== qcr7 – Cytochrome b-c1 complex subunit 7, Neurospora crassa ==

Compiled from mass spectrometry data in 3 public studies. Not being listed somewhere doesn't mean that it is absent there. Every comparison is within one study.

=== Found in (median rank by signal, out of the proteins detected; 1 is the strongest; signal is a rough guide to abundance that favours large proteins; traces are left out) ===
- cultured cells; rank 610 of 3200 (2 studies, 500 to 720)
- conidia; rank 910 of 3600 (1 study)
- mycelium; rank 1200 of 3600 (1 study)